# Putative ribosomal protein S6 kinase alpha-2 (rskn-2), Caenorhabditis elegans [Q18846]

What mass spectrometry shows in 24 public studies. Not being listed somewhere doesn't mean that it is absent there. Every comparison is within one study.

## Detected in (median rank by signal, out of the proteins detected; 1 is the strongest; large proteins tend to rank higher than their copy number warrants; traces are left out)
young adult | rank 1500 of 5200 (2 studies, 1300 to 1700)
L4 larva | rank 1800 of 6000 (1 study)
dauer larva | rank 1300 of 3100 (1 study)
whole animal | rank 1800 of 5000 (3 studies, 1400 to 2200)
whole organism | rank 1700 of 4500 (5 studies, 1600 to 2100)
intestine | rank 1500 of 2200 (1 study)
larva | rank 1900 of 3300 (1 study)
whole body | rank 2700 of 5200 (6 studies, 1600 to 3200)

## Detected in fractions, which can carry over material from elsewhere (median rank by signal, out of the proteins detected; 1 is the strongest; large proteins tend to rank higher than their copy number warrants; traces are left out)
whole-animal lysate, insoluble fraction | rank 490 of 2700 (1 study)
whole-animal lysate, soluble fraction | rank 930 of 4000 (1 study)
L4 larva, mitochondria | rank 1400 of 5900 (1 study)

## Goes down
adult day 10 vs adult day 1, in single whole adult Caenorhabditis elegans worms: 1.9× (n=10)
L3 larvae (exiting dauer) vs dauer larvae, in whole daf-2(e1370) mutant Caenorhabditis elegans larvae: 3.2× (n=3)
day 6 vs day 0, wild type, in insoluble protein aggregates from Caenorhabditis elegans: 1.7× (n=3)
added Sip1 vs no added chaperone, in soluble fraction of lysate from non-synchronized hsp-17 deletion Caenorhabditis elegans heated at 37 °C: 1.5× (n=4)
day 5 vs day 1 of adulthood, wild type, in whole adult C. elegans worms: 2.2× (n=4)

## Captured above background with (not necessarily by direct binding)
MSTR-1::TurboID pull-down vs wild-type N2 (no TurboID), in streptavidin pull-downs from L4-stage Caenorhabditis elegans worms grown on OP50 with biotin at 25 C: 4.9× (n=3)
DAF-16::TurboID pull-down in daf-2(e1370) vs control line pull-down, in streptavidin pull-downs of biotinylated proteins from whole Caenorhabditis elegans animals: 46× (n=3)
TurboID::NPP-14 pull-down vs TurboID::PIE-1 3'UTR control, in TurboID proximity-labelling pull-downs from adult Caenorhabditis elegans: 2.3× (n=3)

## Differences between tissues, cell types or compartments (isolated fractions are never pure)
gonad vs intestine, tissue pooled from five worms, in Caenorhabditis elegans: 39× lower (n=4)